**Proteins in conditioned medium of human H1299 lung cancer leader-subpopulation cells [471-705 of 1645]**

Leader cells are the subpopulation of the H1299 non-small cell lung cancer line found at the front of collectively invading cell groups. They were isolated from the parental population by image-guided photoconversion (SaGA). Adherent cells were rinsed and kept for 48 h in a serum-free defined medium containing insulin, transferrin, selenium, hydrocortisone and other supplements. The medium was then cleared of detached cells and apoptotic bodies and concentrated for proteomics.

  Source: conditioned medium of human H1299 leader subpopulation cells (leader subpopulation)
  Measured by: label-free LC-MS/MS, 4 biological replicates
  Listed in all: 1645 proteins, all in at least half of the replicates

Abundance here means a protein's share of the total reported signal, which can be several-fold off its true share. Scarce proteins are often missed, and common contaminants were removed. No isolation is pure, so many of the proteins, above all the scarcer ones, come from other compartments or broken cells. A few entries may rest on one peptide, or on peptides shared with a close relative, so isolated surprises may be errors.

| rank | gene | protein id | protein | amount (%) | seen in | annotated in |
| --- | --- | --- | --- | --- | --- | --- |
| 471 | FUCA2 | Q9BTY2 | Plasma alpha-L-fucosidase | 0.03 | 4/4 | secreted |
| 472 | STRAP | Q9Y3F4 | Serine-threonine kinase receptor-associated protein | 0.03 | 4/4 | cytoplasm and nucleus |
| 473 | RPS4X | P62701 | Small ribosomal subunit protein eS4, X isoform | 0.03 | 4/4 | cytoplasm and nucleus |
| 474 | IDH1 | O75874 | Isocitrate dehydrogenase [NADP] cytoplasmic | 0.03 | 4/4 | cytoplasm and cytosol |
| 475 | PSMA2 | P25787 | Proteasome subunit alpha type-2 | 0.03 | 4/4 | cytoplasm and nucleus |
| 476 | UAP1 | Q16222 | UDP-N-acetylhexosamine pyrophosphorylase | 0.029 | 4/4 | cytoplasm and cytosol |
| 477 | S100A10 | P60903 | Protein S100-A10 | 0.029 | 4/4 |  |
| 478 | PSMA3 | P25788 | Proteasome subunit alpha type-3 | 0.029 | 4/4 | cytoplasm and nucleus |
| 479 | RPS6 | P62753 | Small ribosomal subunit protein eS6 | 0.029 | 4/4 | cytoplasm and nucleus |
| 480 | OLFM1 | Q99784 | Noelin | 0.029 | 4/4 | secreted and synapse |
| 481 | BTF3L4 | Q96K17 | Transcription factor BTF3 homolog 4 | 0.029 | 4/4 |  |
| 482 | PSMB7 | Q99436 | Proteasome subunit beta type-7 | 0.029 | 4/4 | cytoplasm and nucleus |
| 483 | SNRPD2 | P62316 | Small nuclear ribonucleoprotein Sm D2 | 0.029 | 4/4 | cytoplasm and cytosol |
| 484 | CD81 | P60033 | CD81 antigen | 0.029 | 4/4 | cell membrane and basolateral cell membrane |
| 485 | PFN2 | P35080 | Profilin-2 | 0.029 | 4/4 | cytoplasm and cytoskeleton |
| 486 | TALDO1 | P37837 | Transaldolase | 0.029 | 4/4 | nucleus and cytoplasm |
| 487 | SRSF3 | P84103 | Serine/arginine-rich splicing factor 3 | 0.028 | 4/4 | nucleus and cytoplasm |
| 488 | CAND1 | Q86VP6 | Cullin-associated NEDD8-dissociated protein 1 | 0.028 | 4/4 | cytoplasm and nucleus |
| 489 | PRKCSH | P14314 | Glucosidase 2 subunit beta | 0.028 | 4/4 | endoplasmic reticulum |
| 490 | FKBP3 | Q00688 | Peptidyl-prolyl cis-trans isomerase FKBP3 | 0.028 | 4/4 | nucleus |
| 491 | MOB1A/MOB1B | Q9H8S9 | MOB kinase activator 1A | 0.028 | 4/4 |  |
| 492 | KRT8 | P05787 | Keratin, type II cytoskeletal 8 | 0.028 | 4/4 | cytoplasm and nucleus |
| 493 | CACNA2D2 | Q9NY47 | Voltage-dependent calcium channel subunit alpha-2/delta-2 | 0.028 | 3/4 | membrane |
| 494 | SPAG9 | O60271 | C-Jun-amino-terminal kinase-interacting protein 4 | 0.028 | 4/4 | cytoplasm and perinuclear region |
| 495 | TPM1 | P09493 | Tropomyosin alpha-1 chain | 0.028 | 4/4 | cytoplasm and cytoskeleton |
| 496 | SH3BGRL3 | Q9H299 | SH3 domain-binding glutamic acid-rich-like protein 3 | 0.028 | 4/4 | cytoplasm and cytosol |
| 497 | DYNC1H1 | Q14204 | Cytoplasmic dynein 1 heavy chain 1 | 0.028 | 4/4 | cytoplasm and cytoskeleton |
| 498 | CDH2 | P19022 | Cadherin-2 | 0.028 | 4/4 | cell membrane and sarcolemma |
| 499 | PCMT1 | P22061 | Protein-L-isoaspartate(D-aspartate) O-methyltransferase | 0.028 | 4/4 | cytoplasm and cytosol |
| 500 | MATR3 | P43243 | Matrin-3 | 0.028 | 4/4 | nucleus |
| 501 | SERPINE1 | P05121 | Plasminogen activator inhibitor 1 | 0.028 | 4/4 | secreted |
| 502 | PDAP1 | Q13442 | 28 kDa heat- and acid-stable phosphoprotein | 0.027 | 4/4 |  |
| 503 | DHX9 | Q08211 | ATP-dependent RNA helicase A | 0.027 | 4/4 | nucleus and nucleoplasm |
| 504 | SLC39A10 | Q9ULF5 | Zinc transporter ZIP10 | 0.027 | 4/4 | cell membrane and apical cell membrane |
| 505 | FLNC | Q14315 | Filamin-C | 0.027 | 4/4 | cytoplasm and membrane |
| 506 | C1QBP | Q07021 | Complement component 1 Q subcomponent-binding protein, mitochondrial | 0.027 | 4/4 | mitochondrion and nucleus |
| 507 | SEPTIN7 | Q16181 | Septin-7 | 0.027 | 4/4 | cytoplasm and chromosome |
| 508 | TLN1 | Q9Y490 | Talin-1 | 0.027 | 4/4 | cell projection and ruffle membrane |
| 509 | SRP14 | P37108 | Signal recognition particle 14 kDa protein | 0.027 | 4/4 | cytoplasm |
| 510 | RPL26L1/RPL26 | Q9UNX3 | Ribosomal protein uL24-like | 0.027 | 4/4 |  |
| 511 | SUGT1 | Q9Y2Z0 | Protein SGT1 homolog | 0.027 | 4/4 | cytoplasm and nucleus |
| 512 | ETF1 | P62495 | Eukaryotic peptide chain release factor subunit 1 | 0.027 | 4/4 | cytoplasm |
| 513 | SEPTIN2 | Q15019 | Septin-2 | 0.027 | 4/4 | cytoplasm and cytoskeleton |
| 514 | USP14 | P54578 | Ubiquitin carboxyl-terminal hydrolase 14 | 0.026 | 4/4 | cytoplasm and cell membrane |
| 515 | GRN | P28799 | Progranulin | 0.026 | 4/4 | secreted and lysosome |
| 516 | MARCKS | P29966 | Myristoylated alanine-rich C-kinase substrate | 0.026 | 4/4 | cell membrane and cytoplasm |
| 517 | RAP1B/RAP1BL | P61224 | Ras-related protein Rap-1b | 0.026 | 4/4 | cell membrane and cytoplasm |
| 518 | TXNL1 | O43396 | Thioredoxin-like protein 1 | 0.026 | 4/4 | cytoplasm and nucleus |
| 519 | SPP1 | P10451 | Osteopontin | 0.026 | 2/4 | secreted |
| 520 | APRT | P07741 | Adenine phosphoribosyltransferase | 0.026 | 4/4 | cytoplasm |
| 521 | HYOU1 | Q9Y4L1 | Hypoxia up-regulated protein 1 | 0.026 | 4/4 | endoplasmic reticulum |
| 522 | EIF5 | P55010 | Eukaryotic translation initiation factor 5 | 0.026 | 4/4 | cytoplasm |
| 523 | PFDN4 | Q9NQP4 | Prefoldin subunit 4 | 0.026 | 4/4 | nucleus and cytoplasm |
| 524 | GALNT2 | Q10471 | Polypeptide N-acetylgalactosaminyltransferase 2 | 0.026 | 4/4 | Golgi and secreted |
| 525 | SEPTIN9 | Q9UHD8 | Septin-9 | 0.025 | 4/4 | cytoplasm and cytoskeleton |
| 526 | PSMD1 | Q99460 | 26S proteasome non-ATPase regulatory subunit 1 | 0.025 | 4/4 |  |
| 527 | HDGFL2 | Q7Z4V5 | Hepatoma-derived growth factor-related protein 2 | 0.025 | 4/4 | nucleus and cytoplasm |
| 528 | EIF1AX/EIF1AY | P47813 | Eukaryotic translation initiation factor 1A, X-chromosomal | 0.025 | 3/4 | cytoplasm |
| 529 | PRMT5 | O14744 | Protein arginine N-methyltransferase 5 | 0.025 | 4/4 | cytoplasm and nucleus |
| 530 | SRI | P30626 | Sorcin | 0.025 | 4/4 | cytoplasm and sarcoplasmic reticulum membrane |
| 531 | AARS1 | P49588 | Alanine--tRNA ligase, cytoplasmic | 0.025 | 4/4 | cytoplasm and nucleus |
| 532 | MTHFD1 | P11586 | C-1-tetrahydrofolate synthase, cytoplasmic | 0.025 | 4/4 | cytoplasm |
| 533 | ICAM1 | P05362 | Intercellular adhesion molecule 1 | 0.025 | 4/4 | membrane |
| 534 | TTC1 | Q99614 | Tetratricopeptide repeat protein 1 | 0.025 | 4/4 |  |
| 535 | CDC42 | P60953 | Cell division control protein 42 homolog | 0.025 | 4/4 | cell membrane and cytoplasm |
| 536 | PITPNB | P48739 | Phosphatidylinositol transfer protein beta isoform | 0.025 | 4/4 | Golgi and endoplasmic reticulum |
| 537 | IFT25 | Q9Y547 | Intraflagellar transport protein 25 homolog | 0.025 | 4/4 | cell projection and cilium |
| 538 | RPS19 | P39019 | Small ribosomal subunit protein eS19 | 0.025 | 4/4 | cytoplasm and nucleus |
| 539 | RCN1 | Q15293 | Reticulocalbin-1 | 0.025 | 4/4 | endoplasmic reticulum |
| 540 | PTBP1 | P26599 | Polypyrimidine tract-binding protein 1 | 0.025 | 4/4 | nucleus |
| 541 | BZW1 | Q7L1Q6 | eIF5-mimic protein 2 | 0.025 | 3/4 |  |
| 542 | HMGN1 | P05114 | Non-histone chromosomal protein HMG-14 | 0.025 | 4/4 | nucleus and cytoplasm |
| 543 | LTBP3 | Q9NS15 | Latent-transforming growth factor beta-binding protein 3 | 0.025 | 4/4 | secreted and extracellular space |
| 544 | RPS11 | P62280 | Small ribosomal subunit protein uS17 | 0.025 | 3/4 | cytoplasm and nucleus |
| 545 | MTAP | Q13126 | S-methyl-5'-thioadenosine phosphorylase | 0.025 | 4/4 | cytoplasm and nucleus |
| 546 | KPNA4 | O00629 | Importin subunit alpha-3 | 0.025 | 4/4 | cytoplasm and nucleus |
| 547 | PFKP | Q01813 | ATP-dependent 6-phosphofructokinase, platelet type | 0.024 | 4/4 | cytoplasm |
| 548 | TWF2 | Q6IBS0 | Twinfilin-2 | 0.024 | 4/4 | cytoplasm and cytoskeleton |
| 549 | NSFL1C | Q9UNZ2 | NSFL1 cofactor p47 | 0.024 | 4/4 | nucleus and Golgi |
| 550 | DBN1 | Q16643 | Drebrin | 0.024 | 4/4 | cytoplasm and cell projection |
| 551 | PDCD6IP | Q8WUM4 | Programmed cell death 6-interacting protein | 0.024 | 4/4 | cytoplasm and cytosol |
| 552 | RPS21 | P63220 | Small ribosomal subunit protein eS21 | 0.024 | 4/4 | cytoplasm and cytosol |
| 553 | ISYNA1 | Q9NPH2 | Inositol-3-phosphate synthase 1 | 0.024 | 4/4 | cytoplasm |
| 554 | CRIM1 | Q9NZV1 | Cysteine-rich motor neuron 1 protein | 0.024 | 4/4 | secreted and cell membrane |
| 555 | OLA1 | Q9NTK5 | Obg-like ATPase 1 | 0.024 | 4/4 | cytoplasm and nucleus |
| 556 | ENOPH1 | Q9UHY7 | Enolase-phosphatase E1 | 0.024 | 4/4 | cytoplasm and nucleus |
| 557 | SRSF1 | Q07955 | Serine/arginine-rich splicing factor 1 | 0.024 | 4/4 | cytoplasm and nucleus |
| 558 | U2AF2 | P26368 | Splicing factor U2AF 65 kDa subunit | 0.024 | 4/4 | nucleus |
| 559 | IMPA1 | P29218 | Inositol monophosphatase 1 | 0.024 | 4/4 | cytoplasm |
| 560 | DNAJB11 | Q9UBS4 | DnaJ homolog subfamily B member 11 | 0.024 | 4/4 | endoplasmic reticulum |
| 561 | CNN3 | Q15417 | Calponin-3 | 0.024 | 4/4 |  |
| 562 | NT5E | P21589 | 5'-nucleotidase | 0.024 | 4/4 | cell membrane |
| 563 | EIF2S3/EIF2S3B | P41091 | Eukaryotic translation initiation factor 2 subunit 3 | 0.024 | 4/4 | cytoplasm and cytosol |
| 564 | SNRPA | P09012 | U1 small nuclear ribonucleoprotein A | 0.024 | 4/4 | nucleus |
| 565 | LRRC59 | Q96AG4 | Leucine-rich repeat-containing protein 59 | 0.024 | 4/4 | microsome membrane and endoplasmic reticulum |
| 566 | XPO1 | O14980 | Exportin-1 | 0.024 | 4/4 | cytoplasm and nucleus |
| 567 | AHNAK2 | Q8IVF2 | Protein AHNAK2 | 0.024 | 4/4 | nucleus |
| 568 | IGF2R | P11717 | Cation-independent mannose-6-phosphate receptor | 0.024 | 4/4 | Golgi and endosome membrane |
| 569 | SF3B4 | Q15427 | Splicing factor 3B subunit 4 | 0.023 | 4/4 | nucleus |
| 570 | RPL5 | P46777 | Large ribosomal subunit protein uL18 | 0.023 | 4/4 | cytoplasm and nucleus |
| 571 | MAP1LC3B2/MAP1LC3B/MAP1LC3A | A6NCE7 | Microtubule-associated protein 1 light chain 3 beta 2 | 0.023 | 4/4 | cytoplasmic vesicle and autophagosome membrane |
| 572 | DENR | O43583 | Density-regulated protein | 0.023 | 4/4 | cytoplasm |
| 573 | NUTF2 | P61970 | Nuclear transport factor 2 | 0.023 | 4/4 | cytoplasm and cytosol |
| 574 | LTBP2 | Q14767 | Latent-transforming growth factor beta-binding protein 2 | 0.023 | 4/4 | secreted and extracellular space |
| 575 | LUC7L2 | Q9Y383 | Putative RNA-binding protein Luc7-like 2 | 0.023 | 4/4 | nucleus and nucleoplasm |
| 576 | HNRNPF | P52597 | Heterogeneous nuclear ribonucleoprotein F | 0.023 | 4/4 | nucleus and nucleoplasm |
| 577 | DNAJA1 | P31689 | DnaJ homolog subfamily A member 1 | 0.023 | 4/4 | membrane and cytoplasm |
| 578 | TWF1 | Q12792 | Twinfilin-1 | 0.023 | 4/4 | cytoplasm and cytoskeleton |
| 579 | RNASET2 | O00584 | Ribonuclease T2 | 0.023 | 4/4 | secreted and lysosome |
| 580 | PSMD6 | Q15008 | 26S proteasome non-ATPase regulatory subunit 6 | 0.023 | 4/4 |  |
| 581 | F11R | Q9Y624 | Junctional adhesion molecule A | 0.023 | 4/4 | cell junction and tight junction |
| 582 | SNRPD3 | P62318 | Small nuclear ribonucleoprotein Sm D3 | 0.023 | 3/4 | cytoplasm and cytosol |
| 583 | RUVBL2 | Q9Y230 | RuvB-like 2 | 0.023 | 4/4 | nucleus and nucleoplasm |
| 584 | APEX1 | P27695 | DNA repair nuclease/redox regulator APEX1 | 0.023 | 4/4 | nucleus and nucleolus |
| 585 | DNAJC8 | O75937 | DnaJ homolog subfamily C member 8 | 0.023 | 4/4 | nucleus |
| 586 | RPE | Q96AT9 | Ribulose-phosphate 3-epimerase | 0.023 | 4/4 |  |
| 587 | RPL22 | P35268 | Large ribosomal subunit protein eL22 | 0.023 | 4/4 | cytoplasm |
| 588 | CANX | P27824 | Calnexin | 0.022 | 4/4 | endoplasmic reticulum and mitochondrion |
| 589 | P3H1 | Q32P28 | Prolyl 3-hydroxylase 1 | 0.022 | 3/4 | endoplasmic reticulum and secreted |
| 590 | SPTAN1 | Q13813 | Spectrin alpha chain, non-erythrocytic 1 | 0.022 | 4/4 | cytoplasm and cytoskeleton |
| 591 | ARPC4 | P59998 | Actin-related protein 2/3 complex subunit 4 | 0.022 | 4/4 | cytoplasm and cytoskeleton |
| 592 | IGFBP2 | P18065 | Insulin-like growth factor-binding protein 2 | 0.022 | 4/4 | secreted |
| 593 | SF3B1 | O75533 | Splicing factor 3B subunit 1 | 0.022 | 4/4 | nucleus |
| 594 | ASNS | P08243 | Asparagine synthetase [glutamine-hydrolyzing] | 0.022 | 4/4 |  |
| 595 | RPL9 | P32969 | Large ribosomal subunit protein uL6 | 0.022 | 4/4 | cytoplasm |
| 596 | TWSG1 | Q9GZX9 | Twisted gastrulation protein homolog 1 | 0.022 | 4/4 | secreted |
| 597 | CTTN | Q14247 | Src substrate cortactin | 0.022 | 4/4 | cytoplasm and cytoskeleton |
| 598 | ARPC1B | O15143 | Actin-related protein 2/3 complex subunit 1B | 0.022 | 4/4 | cytoplasm and cytoskeleton |
| 599 | CRK | P46108 | Adapter molecule crk | 0.022 | 4/4 | cytoplasm and cell membrane |
| 600 | MAGOH | P61326 | Protein mago nashi homolog | 0.022 | 4/4 | nucleus and cytoplasm |
| 601 | DPYSL3 | Q14195 | Dihydropyrimidinase-related protein 3 | 0.022 | 4/4 | cytoplasm and cell projection |
| 602 | PSAT1 | Q9Y617 | Phosphoserine aminotransferase | 0.022 | 4/4 |  |
| 603 | PTPA | Q15257 | Serine/threonine-protein phosphatase 2A activator | 0.022 | 4/4 | cytoplasm and nucleus |
| 604 | H2AZ2/H2AZ1 | Q71UI9 | Histone H2A.V | 0.022 | 3/4 | nucleus and chromosome |
| 605 | VPS35 | Q96QK1 | Vacuolar protein sorting-associated protein 35 | 0.021 | 4/4 | cytoplasm and membrane |
| 606 | IGF2BP1 | Q9NZI8 | Insulin-like growth factor 2 mRNA-binding protein 1 | 0.021 | 4/4 | nucleus and cytoplasm |
| 607 | TXNDC5 | Q8NBS9 | Thioredoxin domain-containing protein 5 | 0.021 | 4/4 | endoplasmic reticulum |
| 608 | SARNP | P82979 | SAP domain-containing ribonucleoprotein | 0.021 | 4/4 | nucleus |
| 609 | IPO5 | O00410 | Importin-5 | 0.021 | 4/4 | cytoplasm and nucleus |
| 610 | AK2 | P54819 | Adenylate kinase 2, mitochondrial | 0.021 | 4/4 | mitochondrion |
| 611 | ITGA6 | P23229 | Integrin alpha-6 | 0.021 | 4/4 | cell membrane |
| 612 | GNPDA1 | P46926 | Glucosamine-6-phosphate deaminase 1 | 0.021 | 4/4 | cytoplasm |
| 613 | RPL3 | P39023 | Large ribosomal subunit protein uL3 | 0.021 | 4/4 | nucleus and nucleolus |
| 614 | RPS2 | P15880 | Small ribosomal subunit protein uS5 | 0.021 | 4/4 | cytoplasm and nucleus |
| 615 | GANAB | Q14697 | Neutral alpha-glucosidase AB | 0.021 | 4/4 | endoplasmic reticulum and Golgi |
| 616 | CYRIB | Q9NUQ9 | CYFIP-related Rac1 interactor B | 0.021 | 4/4 | membrane and mitochondrion |
| 617 | KRT18 | P05783 | Keratin, type I cytoskeletal 18 | 0.021 | 4/4 | nucleus and cytoplasm |
| 618 | HNRNPR | O43390 | Heterogeneous nuclear ribonucleoprotein R | 0.021 | 4/4 | nucleus and microsome |
| 619 | APEH | P13798 | Acylamino-acid-releasing enzyme | 0.021 | 4/4 | cytoplasm |
| 620 | ACTR1A | P61163 | Alpha-centractin | 0.021 | 4/4 | cytoplasm and cytoskeleton |
| 621 | EIF3I | Q13347 | Eukaryotic translation initiation factor 3 subunit I | 0.021 | 4/4 | cytoplasm |
| 622 | EIF5B | O60841 | Eukaryotic translation initiation factor 5B | 0.02 | 4/4 | cytoplasm |
| 623 | MMP1 | P03956 | Interstitial collagenase | 0.02 | 2/4 | secreted and extracellular space |
| 624 | SND1 | Q7KZF4 | Staphylococcal nuclease domain-containing protein 1 | 0.02 | 4/4 | cytoplasm and nucleus |
| 625 | UROD | P06132 | Uroporphyrinogen decarboxylase | 0.02 | 4/4 | cytoplasm and cytosol |
| 626 | GGCT | O75223 | Gamma-glutamylcyclotransferase | 0.02 | 4/4 |  |
| 627 | SEMA3A | Q14563 | Semaphorin-3A | 0.02 | 4/4 | secreted |
| 628 | VPS26A | O75436 | Vacuolar protein sorting-associated protein 26A | 0.02 | 4/4 | cytoplasm and endosome membrane |
| 629 | PSMD7 | P51665 | 26S proteasome non-ATPase regulatory subunit 7 | 0.02 | 4/4 |  |
| 630 | PSMD10 | O75832 | 26S proteasome non-ATPase regulatory subunit 10 | 0.02 | 4/4 | cytoplasm and nucleus |
| 631 | SFPQ | P23246 | Splicing factor, proline- and glutamine-rich | 0.02 | 4/4 | nucleus and cytoplasm |
| 632 | VANGL2 | Q9ULK5 | Vang-like protein 2 | 0.02 | 3/4 | cell membrane |
| 633 | SLIT1 | O75093 | Slit homolog 1 protein | 0.02 | 2/4 | secreted |
| 634 | IPO7 | O95373 | Importin-7 | 0.02 | 4/4 | cytoplasm and nucleus |
| 635 | SDCBP | O00560 | Syntenin-1 | 0.02 | 4/4 | cell junction and focal adhesion |
| 636 | SRSF2 | Q01130 | Serine/arginine-rich splicing factor 2 | 0.02 | 4/4 | nucleus and nucleoplasm |
| 637 | GNG12 | Q9UBI6 | Guanine nucleotide-binding protein G(I)/G(S)/G(O) subunit gamma-12 | 0.02 | 4/4 | cell membrane |
| 638 | CSNK2B | P67870 | Casein kinase II subunit beta | 0.02 | 4/4 | nucleus |
| 639 | UBQLN1 | Q9UMX0 | Ubiquilin-1 | 0.02 | 4/4 | cytoplasm and nucleus |
| 640 | MET | P08581 | Hepatocyte growth factor receptor | 0.019 | 4/4 | membrane and secreted |
| 641 | UGDH | O60701 | UDP-glucose 6-dehydrogenase | 0.019 | 4/4 |  |
| 642 | HSPA9 | P38646 | Stress-70 protein, mitochondrial | 0.019 | 4/4 | mitochondrion and nucleus |
| 643 | RPL13 | P26373 | Large ribosomal subunit protein eL13 | 0.019 | 4/4 | cytoplasm |
| 644 | HLA-G | P17693 | HLA class I histocompatibility antigen, alpha chain G | 0.019 | 3/4 | cell membrane and endoplasmic reticulum |
| 645 | SRSF6 | Q13247 | Serine/arginine-rich splicing factor 6 | 0.019 | 4/4 | nucleus |
| 646 | HEXB | P07686 | Beta-hexosaminidase subunit beta | 0.019 | 4/4 | lysosome and cytoplasmic vesicle |
| 647 | CNDP2 | Q96KP4 | Cytosolic non-specific dipeptidase | 0.019 | 4/4 | cytoplasm |
| 648 | PFDN6 | O15212 | Prefoldin subunit 6 | 0.019 | 4/4 |  |
| 649 | ACTR2 | P61160 | Actin-related protein 2 | 0.019 | 4/4 | cytoplasm and cytoskeleton |
| 650 | PGLS | O95336 | 6-phosphogluconolactonase | 0.019 | 4/4 | cytoplasm |
| 651 | TPD52 | P55327 | Tumor protein D52 | 0.019 | 4/4 |  |
| 652 | PSME2 | Q9UL46 | Proteasome activator complex subunit 2 | 0.019 | 4/4 |  |
| 653 | DUT | P33316 | Deoxyuridine 5'-triphosphate nucleotidohydrolase, mitochondrial | 0.019 | 4/4 | nucleus and mitochondrion |
| 654 | COPB1 | P53618 | Coatomer subunit beta | 0.019 | 4/4 | cytoplasm and Golgi |
| 655 | LMAN1 | P49257 | Protein ERGIC-53 | 0.019 | 4/4 | endoplasmic reticulum and Golgi |
| 656 | SAFB/SAFB2 | Q15424 | Scaffold attachment factor B1 | 0.019 | 4/4 | nucleus |
| 657 | PIN4 | Q9Y237 | Peptidyl-prolyl cis-trans isomerase NIMA-interacting 4 | 0.019 | 4/4 | nucleus and nucleolus |
| 658 | API5 | Q9BZZ5 | Apoptosis inhibitor 5 | 0.018 | 4/4 | nucleus and cytoplasm |
| 659 | MINPP1 | Q9UNW1 | Multiple inositol polyphosphate phosphatase 1 | 0.018 | 4/4 | endoplasmic reticulum and secreted |
| 660 | ILF2 | Q12905 | Interleukin enhancer-binding factor 2 | 0.018 | 4/4 | nucleus and nucleolus |
| 661 | SARS1 | P49591 | Serine--tRNA ligase, cytoplasmic | 0.018 | 4/4 | cytoplasm and nucleus |
| 662 | HNRNPA0 | Q13151 | Heterogeneous nuclear ribonucleoprotein A0 | 0.018 | 4/4 | nucleus |
| 663 | ACLY | P53396 | ATP-citrate synthase | 0.018 | 4/4 | cytoplasm and cytosol |
| 664 | MYG1 | Q9HB07 | MYG1 exonuclease | 0.018 | 4/4 | nucleus and nucleoplasm |
| 665 | DDX21 | Q9NR30 | Nucleolar RNA helicase 2 | 0.018 | 4/4 | nucleus and nucleolus |
| 666 | RDX | P35241 | Radixin | 0.018 | 4/4 | cell membrane and cytoplasm |
| 667 | SPZ1 | Q9BXG8 | Spermatogenic leucine zipper protein 1 | 0.018 | 4/4 | cytoplasm and nucleus |
| 668 | AIMP1 | Q12904 | Aminoacyl tRNA synthase complex-interacting multifunctional protein 1 | 0.018 | 4/4 | nucleus and cytoplasm |
| 669 | LTBP4 | Q8N2S1 | Latent-transforming growth factor beta-binding protein 4 | 0.018 | 4/4 | secreted and extracellular space |
| 670 | TUBB6 | Q9BUF5 | Tubulin beta-6 chain | 0.018 | 4/4 | cytoplasm and cytoskeleton |
| 671 | PRPF19 | Q9UMS4 | Pre-mRNA-processing factor 19 | 0.018 | 4/4 | nucleus and nucleoplasm |
| 672 | ITPA | Q9BY32 | Inosine triphosphate pyrophosphatase | 0.018 | 4/4 | cytoplasm |
| 673 | ATP6AP2 | O75787 | Renin receptor | 0.018 | 4/4 | endoplasmic reticulum and lysosome |
| 674 | PFDN5 | Q99471 | Prefoldin subunit 5 | 0.018 | 4/4 | nucleus and cytoplasm |
| 675 | NUCKS1 | Q9H1E3 | Nuclear ubiquitous casein and cyclin-dependent kinase substrate 1 | 0.018 | 4/4 | nucleus and chromosome |
| 676 | FAT1 | Q14517 | Protocadherin Fat 1 | 0.018 | 4/4 | cell membrane and nucleus |
| 677 | GLRX3 | O76003 | Glutaredoxin-3 | 0.018 | 4/4 | cytoplasm and cytosol |
| 678 | CFL2 | Q9Y281 | Cofilin-2 | 0.018 | 4/4 | nucleus and cytoplasm |
| 679 | IMPDH2 | P12268 | Inosine-5'-monophosphate dehydrogenase 2 | 0.018 | 4/4 | cytoplasm and nucleus |
| 680 | XRN2 | Q9H0D6 | 5'-3' exoribonuclease 2 | 0.018 | 3/4 | nucleus and nucleolus |
| 681 | ISOC1 | Q96CN7 | Isochorismatase domain-containing protein 1 | 0.018 | 4/4 |  |
| 682 | RHOC/RHOA/RHOB | P08134 | Rho-related GTP-binding protein RhoC | 0.018 | 4/4 | cell membrane and cleavage furrow |
| 683 | DDX19A/DDX19B | Q9NUU7 | ATP-dependent RNA helicase DDX19A | 0.018 | 4/4 | cytoplasm and nucleus |
| 684 | RPL23A | P62750 | Large ribosomal subunit protein uL23 | 0.018 | 4/4 | cytoplasm and nucleus |
| 685 | PPP2CA/PPP2CB | P67775 | Serine/threonine-protein phosphatase 2A catalytic subunit alpha isoform | 0.018 | 3/4 | cytoplasm and nucleus |
| 686 | GNB2/GNB4 | P62879 | Guanine nucleotide-binding protein G(I)/G(S)/G(T) subunit beta-2 | 0.018 | 4/4 | cytoplasm and perinuclear region |
| 687 | NME2P1 | O60361 | Putative nucleoside diphosphate kinase | 0.018 | 4/4 |  |
| 688 | ITGA2 | P17301 | Integrin alpha-2 | 0.018 | 4/4 | membrane |
| 689 | ESD | P10768 | S-formylglutathione hydrolase | 0.018 | 4/4 | cytoplasm and cytoplasmic vesicle |
| 690 | MARS1 | P56192 | Methionine--tRNA ligase, cytoplasmic | 0.018 | 4/4 | cytoplasm and cytosol |
| 691 | EIF3C/EIF3CL | Q99613 | Eukaryotic translation initiation factor 3 subunit C | 0.018 | 4/4 | cytoplasm |
| 692 | RTCB | Q9Y3I0 | RNA-splicing ligase RtcB homolog | 0.018 | 4/4 | nucleus and cytoplasm |
| 693 | PCBP2/PCBP3 | Q15366 | Poly(rC)-binding protein 2 | 0.017 | 4/4 | nucleus and cytoplasm |
| 694 | PSMC6 | P62333 | 26S proteasome regulatory subunit 10B | 0.017 | 4/4 | cytoplasm and nucleus |
| 695 | ENO2 | P09104 | Gamma-enolase | 0.017 | 4/4 | cytoplasm and cell membrane |
| 696 | TUBA1B/TUBA4A | P68363 | Tubulin alpha-1B chain | 0.017 | 3/4 | cytoplasm and cytoskeleton |
| 697 | RARS1 | P54136 | Arginine--tRNA ligase, cytoplasmic | 0.017 | 4/4 | cytoplasm and cytosol |
| 698 | CBX5 | P45973 | Chromobox protein homolog 5 | 0.017 | 4/4 | nucleus and chromosome |
| 699 | TOP1 | P11387 | DNA topoisomerase 1 | 0.017 | 4/4 | nucleus and nucleolus |
| 700 | RPL28 | P46779 | Large ribosomal subunit protein eL28 | 0.017 | 3/4 | cytoplasm |
| 701 | DDX3X/DDX3Y | O00571 | ATP-dependent RNA helicase DDX3X | 0.017 | 4/4 | cell membrane and nucleus |
| 702 | SF1 | Q15637 | Splicing factor 1 | 0.017 | 4/4 | nucleus |
| 703 | GART | P22102 | Trifunctional purine biosynthetic protein adenosine-3 | 0.017 | 4/4 |  |
| 704 | AP1B1 | Q10567 | AP-1 complex subunit beta-1 | 0.017 | 4/4 | Golgi and cytoplasmic vesicle |
| 705 | COPS5 | Q92905 | COP9 signalosome complex subunit 5 | 0.017 | 4/4 | cytoplasm and cytosol |